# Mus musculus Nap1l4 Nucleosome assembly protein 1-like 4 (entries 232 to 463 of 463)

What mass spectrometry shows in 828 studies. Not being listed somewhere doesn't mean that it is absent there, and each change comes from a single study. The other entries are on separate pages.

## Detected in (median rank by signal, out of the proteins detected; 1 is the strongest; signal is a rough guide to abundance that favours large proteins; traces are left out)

* Pfa1 cells	rank 1000 of 4100 (1 study)
* small intestine	rank 1200 of 6000 (2 studies, 940 to 1500)
* embryonic fibroblasts	rank 1100 of 4800 (24 studies, middle half 750 to 1500)
* brain endothelial cells	rank 980 of 3700 (6 studies, 530 to 2000)
* splenic red pulp macrophages	rank 1300 of 6400 (1 study)
* aortic root	rank 800 of 2400 (1 study)
* cerebellum	rank 980 of 3600 (11 studies, middle half 750 to 1200)
* bone marrow-derived macrophages	rank 980 of 3600 (13 studies, middle half 870 to 1100)
* B cells	rank 1300 of 6000 (3 studies, 880 to 1400)
* retina	rank 940 of 3100 (15 studies, middle half 710 to 1200)
* hippocampus	rank 1100 of 4300 (42 studies, middle half 850 to 1300)
* spinal cord neural stem cells	rank 1200 of 5400 (1 study)
* muscle satellite cells	rank 880 of 2700 (1 study)
* LLC cells	rank 1300 of 5500 (1 study)
* liver-recruited macrophages	rank 1200 of 4600 (1 study)
* colon	rank 1000 of 3300 (12 studies, middle half 880 to 1100)
* primary hepatocytes	rank 1200 of 4900 (2 studies, 510 to 1900)
* B16-F10 cells	rank 1500 of 7400 (1 study)
* cecum	rank 1100 of 4200 (1 study)
* hippocampal slice culture	rank 730 of 1800 (1 study)
* forebrain	rank 1200 of 4700 (2 studies, 680 to 1700)
* prostate	rank 990 of 3100 (2 studies, 870 to 1100)
* flexor digitorum brevis muscle	rank 730 of 1700 (1 study)
* glomerular endothelial cells	rank 1100 of 4000 (1 study)
* nucleus accumbens	rank 740 of 1700 (4 studies, 590 to 910)
* alveolar macrophages	rank 1200 of 4000 (1 study)
* Hoxb8-derived neutrophils	rank 1100 of 3900 (1 study)
* MPC3 cells	rank 920 of 2500 (1 study)
* thalamus	rank 1300 of 5200 (2 studies, 910 to 1700)
* distal colon	rank 1400 of 6000 (1 study)
* dentate gyrus	rank 1100 of 3800 (2 studies, 760 to 1500)
* intestinal epithelial cells	rank 1600 of 7300 (1 study)
* skin	rank 950 of 2600 (4 studies, 510 to 1200)
* cornea	rank 550 of 880 (1 study)
* olfactory bulb	rank 1100 of 3600 (3 studies, 620 to 1200)
* cornea (Mus musculus with Homo sapiens)	rank 540 of 830 (1 study)
* mesangial cells	rank 1100 of 3500 (1 study)
* cochlea	rank 670 of 1300 (1 study)
* pulmonary artery smooth muscle cells	rank 890 of 2200 (1 study)
* dentate gyrus granule cell layer	rank 1200 of 3700 (1 study)
* aortic arch	rank 840 of 1900 (2 studies, 570 to 1100)
* J774A.1 cells	rank 1500 of 5900 (1 study)
* superior mesenteric artery	rank 960 of 2400 (1 study)
* glomerulus	rank 1300 of 4200 (5 studies, 910 to 1600)
* jejunum	rank 1400 of 5400 (3 studies, 1400 to 3500)
* CLU177 cells	rank 1300 of 4100 (1 study)
* hippocampal CA pyramidal cell layer	rank 1200 of 3800 (1 study)
* lung endothelial cells	rank 610 of 900 (1 study)
* cecal contents (microbial community with Mus musculus)	rank 860 of 1800 (1 study)
* ileum	rank 1300 of 3800 (2 studies, 1000 to 1500)
* CT26 cells	rank 940 of 2100 (1 study)
* 3T3-L1 adipocytes	rank 1100 of 3000 (1 study)
* kidney cortex	rank 860 of 1800 (1 study)
* kidney	rank 1500 of 5100 (24 studies, middle half 1300 to 1800)
* calvaria	rank 1400 of 4600 (1 study)
* mammary tumor cells	rank 1100 of 2800 (2 studies, 450 to 1700)
* bone marrow-derived dendritic cells	rank 1100 of 2900 (2 studies, 450 to 1800)
* skeletal muscle fibers	rank 890 of 1800 (1 study)
* triceps brachii muscle	rank 930 of 2000 (1 study)
* cortical thymic epithelial cells	rank 1100 of 2900 (1 study)
* cortical astrocytes	rank 1300 of 3900 (2 studies, 620 to 2000)
* alveolar type 2 cells	rank 1300 of 3700 (1 study)
* immortalized bone marrow-derived macrophages	rank 1400 of 4400 (5 studies, 760 to 2000)
* bone marrow-derived macrophages (Mus musculus with Mycobacterium avium)	rank 980 of 2100 (1 study)
* colonic mucus	rank 840 of 1500 (1 study)
* pancreatic cancer organoids	rank 1600 of 5100 (1 study)
* medial prefrontal cortex	rank 1100 of 2400 (1 study)
* fibroblasts	rank 1700 of 6400 (2 studies, 1100 to 2400)
* right atrium	rank 1600 of 5500 (2 studies, 820 to 2400)
* medial forebrain bundle	rank 850 of 1500 (1 study)
* ventral mesencephalon	rank 860 of 1500 (1 study)
* circle of Willis	rank 1400 of 4000 (1 study)
* proximal colon	rank 1700 of 5900 (1 study)
* Hoxb8-FL cells	rank 1200 of 2600 (1 study)
* saliva	rank 1200 of 2700 (1 study)
* colon (Mus musculus with Citrobacter rodentium)	rank 1600 of 4700 (1 study)
* MEF cells	rank 1600 of 5100 (1 study)
* kidney tubules	rank 1800 of 6100 (2 studies, 1800 to 1900)
* left atrium	rank 1700 of 5300 (2 studies, 770 to 2600)
* liver	rank 1700 of 4900 (81 studies, middle half 1300 to 2000)
* MH22a cells	rank 1900 of 6300 (1 study)
* cortical projection neurons	rank 900 of 1400 (1 study)
* CGR8 cells	rank 1900 of 6000 (1 study)
* colon crypt stem cells	rank 970 of 1600 (1 study)
* ear dermis	rank 1100 of 2000 (1 study)
* colon epithelial cells	rank 1900 of 5800 (4 studies, 720 to 2000)
* caudate putamen	rank 950 of 1500 (1 study)
* synovial fluid	rank 1100 of 2000 (1 study)
* sperm	rank 1700 of 4600 (2 studies, 1500 to 1900)
* colon absorptive progenitor cells	rank 1000 of 1600 (1 study)
* kidney (Mus musculus with Mouse kidney parvovirus)	rank 1200 of 2100 (1 study)
* cancer-associated fibroblasts	rank 2000 of 5500 (1 study)
* back skin dermis	rank 1200 of 1900 (1 study)
* Pfa1 embryonic fibroblasts	rank 1200 of 1900 (1 study)
* E0771 cells	rank 2200 of 6000 (1 study)
* lymph node fibroblastic reticular cells	rank 1500 of 2800 (1 study)
* small intestine epithelium	rank 1900 of 4200 (2 studies, 1800 to 2000)
* muscle-tendon junction	rank 1700 of 3400 (1 study)
* hepatocytes	rank 2500 of 6600 (3 studies, 290 to 4400)
* cecal submucosal edema	rank 1400 of 2100 (1 study)
* mammary xenograft tumor (Homo sapiens with Mus musculus)	rank 2900 of 8100 (1 study)
* gastric epithelial cells	rank 2300 of 4400 (1 study)
* ML-1 cells	rank 2900 of 7000 (1 study)
* N9 microglia	rank 3300 of 6300 (1 study)
* colon epithelium (Mus musculus with Citrobacter rodentium)	rank 3600 of 6300 (1 study)
* hippocampal graft (Homo sapiens with Mus musculus)	rank 4200 of 7600 (1 study)

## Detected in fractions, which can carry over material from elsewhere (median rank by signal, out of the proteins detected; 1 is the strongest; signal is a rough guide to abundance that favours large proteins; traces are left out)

* bone marrow, cytoplasm	rank 420 of 7300 (1 study)
* hippocampus, cytosol	rank 440 of 7800 (1 study)
* cortical neuron neurites, neurites	rank 350 of 4500 (1 study)
* cerebral cortex, cytosol	rank 520 of 8200 (1 study)
* brain endothelial cells, extracellular vesicles	rank 410 of 4900 (1 study)
* pancreas, soluble fraction	rank 370 of 4000 (1 study)
* MH-S cells, extracellular vesicles	rank 400 of 4300 (1 study)
* cortical cultures, culture medium	rank 300 of 2500 (1 study)
* cortical cultures, culture medium (Mus musculus with Human alphaherpesvirus 1)	rank 330 of 2600 (1 study)
* frontal cortex, synaptosomes	rank 390 of 3000 (1 study)
* RAW264.7 cells, extracellular vesicles	rank 220 of 930 (1 study)
* lung, nuclear extract	rank 650 of 7400 (1 study)
* stem cells, chromatin	rank 510 of 4300 (1 study)
* cortical neuron soma, soma	rank 590 of 5800 (1 study)
* triceps brachii muscle, soluble fraction	rank 210 of 720 (1 study)
* embryonic fibroblasts, cytoplasm	rank 360 of 2000 (1 study)
* kidney, nuclear extract	rank 720 of 7200 (1 study)
* cerebral cortex, synaptosomes	rank 780 of 8100 (1 study)
* mesothelial cells, cytosol	rank 570 of 4200 (1 study)
* C2C12 cells, cytoplasm	rank 740 of 6900 (1 study)
* astrocytes, culture medium	rank 530 of 3400 (1 study)
* skeletal muscle, cytosol	rank 360 of 1500 (1 study)
* 9091 pancreatic cancer cells, culture medium	rank 500 of 2700 (1 study)
* brain microvessels, microvascular fragments	rank 920 of 9100 (1 study)
* MC38 cells, culture medium	rank 410 of 1800 (1 study)
* embryonic stem cells, chromatin	rank 920 of 7900 (1 study)
* liver, post-nuclear supernatant	rank 680 of 3800 (1 study)
* bone marrow, membranes	rank 1000 of 8500 (1 study)
* GT1-7 cells, mitochondria	rank 690 of 3400 (1 study)
* tail tendon, soluble fraction	rank 600 of 2600 (1 study)
* GT1-7 cells, light organelle pellet	rank 710 of 3500 (1 study)
* inferior colliculus, synaptosome-enriched P2 fraction	rank 820 of 4700 (1 study)
* brain, synaptic vesicles	rank 700 of 3100 (1 study)
* embryonic stem cells, cytosol	rank 730 of 3300 (1 study)
* brain, extracellular vesicles	rank 710 of 2900 (2 studies, 510 to 900)
* spinal cord, insoluble fraction	rank 820 of 3800 (1 study)
* small intestinal epithelial cells, cytosol	rank 970 of 4900 (1 study)
* E0771 LM2 cells, plasma membrane	rank 800 of 3300 (1 study)
* gonadal white adipocytes, culture medium	rank 1200 of 6900 (1 study)
* hippocampus, synaptosomes	rank 1000 of 5000 (3 studies, 650 to 1300)
* 8661 pancreatic cancer cells, culture medium	rank 740 of 2600 (1 study)
* heart, membranes	rank 1000 of 4900 (1 study)
* skeletal muscle, soluble fraction	rank 830 of 3100 (1 study)
* cerebral cortex, synaptoneurosomes	rank 1400 of 8600 (1 study)
* retina photoreceptor segments, photoreceptor segments	rank 880 of 3000 (1 study)
* embryonic stem cells, nucleus	rank 1100 of 4200 (1 study)
* striatum, synaptosomes	rank 1500 of 7800 (1 study)
* liver, nuclear extract	rank 1400 of 6500 (1 study)
* primary myoblasts, cytoplasm	rank 1100 of 3800 (1 study)
* heart left ventricle, soluble fraction	rank 1100 of 3800 (1 study)
* liver, cytoplasm	rank 1700 of 6600 (1 study)

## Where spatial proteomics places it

* cytosol	E14TG2a cells
* cytoplasm	liver

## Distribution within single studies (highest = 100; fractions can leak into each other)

* 4-cell embryo 100, germinal vesicle oocytes 97, 2-cell embryo 94, 8-cell embryo 93, down to blastocyst 48
* thymus 100, spleen 53, lung 22
* 4-cell embryo 100, late 2-cell embryo 83, late 1-cell embryo 83, morula 75, down to blastocyst 27
* cultured microglia 100, BV-2 cells 78, microglia 50
* brain 100, kidney 56, liver 53
* skeletal muscle 100, heart 97, gonadal adipose tissue 82, subcutaneous white adipose tissue 75, down to small intestine 34
* fractions of neural stem cells: cytosol 100, whole 54, nucleus 10
* fractions of 4T1 cells: 2800 g pellet 100, large extracellular vesicles 64, blebbisomes 27, small extracellular vesicles 24, down to motile vesicles 12

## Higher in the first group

* CD3/CD28 stimulation for 48 h vs not stimulated, Foxk1 knockout — CD8+ T cells from wild-type mice — 1.6-fold (n=4)
* neonatal vs normal-hearing adult — cochleae of male BALB/c mice vs cochleae of adult male BALB/c mice — 2-fold (n=3)
* unilateral ureteral obstruction vs sham operation — kidney of adult mice — 1.9-fold (n=5)
* postnatal day 1 vs embryonic day 15.5, wild type — whole lenses of postnatal day 1 C57BL/6J mice vs whole lenses of embryonic day 15.5 C57BL/6J mice — 1.6-fold (n=3)
* hepatocyte-specific Atg7 knockout vs control — cytoplasmic fraction of livers from 3-month-old C57BL/6 mice — 1.7-fold
* hepatocyte Atg7 knockout with p62 S351A vs control — cytoplasmic fraction of livers from 3-month-old C57BL/6 mice — 1.6-fold
* HCC recurrence vs no recurrence — distant normal liver tissue of mice with hepatocellular carcinoma — 1.7-fold (n=7)
* IL-4 vs untreated — cultured primary mouse mast cells — 2-fold (n=4)
* IgE and IL-4 vs untreated — cultured primary mouse mast cells — 2.3-fold (n=4)
* IL-4 and IL-33 vs untreated — cultured primary mouse mast cells — 2.3-fold (n=4)
* IgE, IL-4 and IL-33 vs untreated — cultured primary mouse mast cells — 1.9-fold (n=4)
* postnatal day 5 vs day 2 — oocytes isolated from mouse ovaries — 1.7-fold (n=6)

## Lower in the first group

* blastocyst vs full-grown oocyte — blastocysts from C57BL/6J female x PWK/PhJ male mice, cultured in vitro from 8-cell embryos vs full-grown oocytes of C57BL/6J female mice — 5-fold (n=2)
* aged vs postnatal day 25 — brain of mice — 2.8-fold (n=3)
* 4 weeks vs 1 week of age — brain of C57BL/6J mice — 1.6-fold (n=9)
* wild-type C. rodentium-attached cells (6 dpi) vs uninfected — EpCAM+ colonic epithelial cells sorted from distal colon of C57BL/6 mice — 1.8-fold (n=3)
* CRM12 C. rodentium-attached cells (6 dpi) vs uninfected — EpCAM+ colonic epithelial cells sorted from distal colon of C57BL/6 mice — 1.9-fold (n=3)
* CYLD-deficient vs wild-type, day 3 of reprogramming — mouse embryonic fibroblasts and early iPSC colonies during reprogramming with Yamanaka factors — 1.7-fold (n=3)
* day 4 neutrophils vs day 0 progenitors, control cells — neutrophils differentiated from mouse Hoxb8 cells for 4 days vs mouse Hoxb8 cell-derived progenitors, before differentiation — 2-fold (n=3)
* K6W-Ub transgenic vs wild type, at postnatal day 1 — whole lenses of postnatal day 1 C57BL/6J mice — 1.5-fold (n=3)
* p62 T352A knock-in vs p62 wild type, both with hepatocyte Atg7 knockout — cytoplasmic fraction of livers from 3-month-old C57BL/6 mice — 1.7-fold
* alectinib vs DMSO — mouse lung tumor-derived cells expressing Eml4-Alk variant 1 — 2.7-fold (n=4)
* osmotic stress (sucrose 450 mosm/L, 24 h) vs control medium, both Bpgm knockdown — mouse embryonic fibroblast (MEF) cells — 1.7-fold (n=5)
* tirapazamine-resistant subline (kept in 5 µM tirapazamine) vs parental line — mouse MH22a hepatoma cells — 1.4-fold (n=3)
* 4F mini-oocytes (day 21) vs in vivo fully grown oocytes — oocyte-like cells (mini-oocytes) induced in culture from mouse embryonic stem cells vs fully grown oocytes collected from ovaries of mice — 2.3-fold (n=3)
* 8F mini-oocytes (day 21) vs in vivo fully grown oocytes — oocyte-like cells (mini-oocytes) induced in culture from mouse embryonic stem cells vs fully grown oocytes collected from ovaries of mice — 2.4-fold (n=3)
* 24 h 2D culture of primary hepatocytes vs whole liver — primary hepatocytes isolated from liver of adult male C57BL/6NTac mice and 2D-cultured vs liver of adult male C57BL/6NTac mice — 2.6-fold (n=8)

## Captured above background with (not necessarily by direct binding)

* astrocyte TurboID pull-down vs tdTomato control pull-down, both LPS-injected — streptavidin pull-downs of biotinylated proteins from cortex of adult mice with astrocyte-specific AAV expression — 3.9-fold (n=3)
* CD5-OST pull-down vs wild-type control pull-down, anti-CD3 and anti-CD4 stimulation for 30 s — Strep-Tactin pull-downs from short-term expanded primary CD4+ T cells of mice — 2.4-fold (n=3)
* CD5-OST pull-down vs wild-type control pull-down, anti-CD3 and anti-CD4 stimulation for 300 s — Strep-Tactin pull-downs from short-term expanded primary CD4+ T cells of mice — 2.4-fold (n=3)
* BirA*-Roquin-1 pull-down vs BirA* alone — streptavidin pull-downs of BirA*-fusion proximity labeling in mouse embryonic fibroblasts (MEFs) — 2-fold (n=4)
* DPPA3-FLAG anti-FLAG pull-down vs control IgG — anti-FLAG pull-downs from formaldehyde-crosslinked doxycycline-inducible Dppa3-FLAG mouse embryonic stem cells — 3.4-fold (n=3)
* Homer1 intrabody-TurboID vs control TurboID — biotinylated proteins captured from hippocampal CA1 pyramidal neurons of mice — 5-fold (n=4)
* POLE3-TurboID pull-down vs control — streptavidin pull-downs of biotinylated proteins from S-phase synchronized mouse NIH3T3 cells — 11-fold (n=2)
* POLE4-TurboID pull-down vs control — streptavidin pull-downs of biotinylated proteins from S-phase synchronized mouse NIH3T3 cells — 5-fold (n=2)

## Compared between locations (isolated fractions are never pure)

* MoVes vs small EVs — extracellular vesicles from mouse 4T1 breast cancer cells — 1.7-fold lower (n=3)
* MoVes vs large EVs — extracellular vesicles from mouse 4T1 breast cancer cells — 5.9-fold lower (n=3)
* brain capillary fraction vs whole brain lysate — Mus musculus — 3-fold lower (n=4)
* kidney vs brain — Mus musculus — 1.5-fold lower (n=2)
* kidney vs brain — Mus musculus — 1.8-fold lower (n=2)
* kidney vs liver, ZT4 — Mus musculus nuclear extract — 2.6-fold higher (n=3)
* liver vs brain — Mus musculus — 1.6-fold lower (n=2)
* liver vs brain — Mus musculus — 1.9-fold lower (n=2)
* lung vs kidney — Mus musculus — quantified only in lung (n=3)
* lung vs liver, ZT7 — Mus musculus nuclear extract — 2.2-fold higher (n=3)
* nucleus vs whole cell input — mouse neural stem cells — 5.3-fold lower (n=4)
* nucleus vs cytosol — mouse neural stem cells — 10-fold lower (n=4)
* outer nuclear layer vs photoreceptor segments, in control mice — Mus musculus — 1.8-fold lower (n=6)
* TIS vs parental cell lysate — Mus musculus T-cell blasts — 5-fold lower (n=3)
* exosomes vs parental cell lysate — Mus musculus T-cell blasts — 320-fold lower (n=3)
* TIS vs parental cell lysate — Mus musculus T-cell blasts — 47-fold lower (n=3)
* exosomes vs parental cell lysate — Mus musculus T-cell blasts — 1.9-fold lower (n=3)
* thymus vs spleen — Mus musculus — 1.6-fold higher (n=3)

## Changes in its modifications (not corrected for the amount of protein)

* S125 phosphorylation (Q78ZA7): chronic insulin vs untreated, both insulin-stimulated — mouse 3T3-L1 adipocytes differentiated in culture — 1.7-fold higher (n=4)
* S125 phosphorylation (Q78ZA7): JAK2 V617F vs wild-type JAK2, both untreated — mouse Ba/F3 pro-B cells expressing JAK2 — 4.2-fold lower (n=4)
* S125 phosphorylation (Q78ZA7): EPO vs untreated, wild-type JAK2 — mouse Ba/F3 pro-B cells expressing JAK2 — 1.7-fold higher (n=4)
* S125 phosphorylation (Q78ZA7): TrkC D240A;D242A knock-in vs wild type — cortex of 4-6 week-old mice — 1.4-fold lower (n=4)
* S49 phosphorylation (Q78ZA7): ruxolitinib and EPO vs EPO alone, wild-type JAK2 — mouse Ba/F3 pro-B cells expressing JAK2 — 2-fold higher (n=4)
* S49 phosphorylation (Q78ZA7): Fgfr2 lacking exon 18 overexpression vs GFP — mouse NMuMG mammary epithelial cells stably expressing the indicated construct — 1.6-fold higher (n=4)
* S5 phosphorylation (Q78ZA7): etoposide (0.5 µM, 4 h) vs untreated — mouse embryonic stem cells grown in SILAC medium — 2.2-fold lower (n=2)
* S53 phosphorylation (Q78ZA7): EPO vs untreated, wild-type JAK2 — mouse Ba/F3 pro-B cells expressing JAK2 — 1.8-fold lower (n=4)
* S53 phosphorylation (Q78ZA7): ruxolitinib and EPO vs EPO alone, wild-type JAK2 — mouse Ba/F3 pro-B cells expressing JAK2 — 2.1-fold higher (n=4)
* S7 phosphorylation (Q78ZA7): EPO vs untreated, wild-type JAK2 — mouse Ba/F3 pro-B cells expressing JAK2 — quantified only in WT untreated (n=4)
* T51 phosphorylation (Q78ZA7): etoposide (0.5 µM, 4 h) vs untreated — mouse embryonic stem cells grown in SILAC medium — 2.2-fold lower (n=2)
* Y55 phosphorylation (Q78ZA7): 4OHT induction of cRAF-ErT2 (2 h) vs non-induced, both with DMSO — Erk1-knockout, Erk2-null mouse embryonic stem cells expressing analogue-sensitive Erk2 Q103A and inducible cRAF-ErT2 — 1.5-fold lower (n=3)